**Arabidopsis thaliana RPP3A – Large ribosomal subunit protein P3z [Q9SVZ6]**

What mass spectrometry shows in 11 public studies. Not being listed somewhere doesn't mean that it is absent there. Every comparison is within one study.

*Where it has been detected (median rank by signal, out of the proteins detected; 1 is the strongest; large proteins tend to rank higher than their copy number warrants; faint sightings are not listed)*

mature pollen — no. 590 of 3700 (1 study)
seedling — no. 2200 of 6100 (5 studies, 1500 to 4000)
whole plant — no. 2700 of 7700 (2 studies, 2600 to 2800)

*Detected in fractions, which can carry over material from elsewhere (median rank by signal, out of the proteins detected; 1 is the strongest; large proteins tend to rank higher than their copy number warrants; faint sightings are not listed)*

seed, monosomes — no. 1000 of 6300 (1 study)

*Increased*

seeds of Arabidopsis thaliana accession Col-0; imbibed (48 h) vs after-ripened seeds, monosomal fraction: 5.1-fold (n=3)
whole seedlings of Arabidopsis thaliana Col-0 grown 3 days in the dark; 72 h white light vs 0 h (etiolated): 5.7-fold (n=3)

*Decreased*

Arabidopsis thaliana Col-0 plants; nitrogen starvation vs control with nitrogen: 2.1-fold (n=4)
Arabidopsis thaliana plants; nitrogen starvation vs control with nitrogen, in atg5 knockout: 2.4-fold (n=4)
Arabidopsis thaliana plants; nitrogen starvation vs control with nitrogen, in atg7 knockout: 1.6-fold (n=4)
Arabidopsis thaliana plants; nitrogen starvation vs control with nitrogen, in atg8 nine-gene mutant: 1.9-fold (n=4)

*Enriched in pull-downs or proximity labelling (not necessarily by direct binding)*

anti-GFP pull-downs from nuclear extracts of induced inflorescences of Arabidopsis thaliana pSPL:SPL-GFP pAP1:AP1-GR ap1 cal plants at 9 days after induction vs nuclear extracts of induced inflorescences of Arabidopsis thaliana pSPL:SPL-GFP pAP1:AP1-GR ap1 cal plants at 9 days after induction; SPL-GFP anti-GFP pull-down vs input: 14-fold (n=4)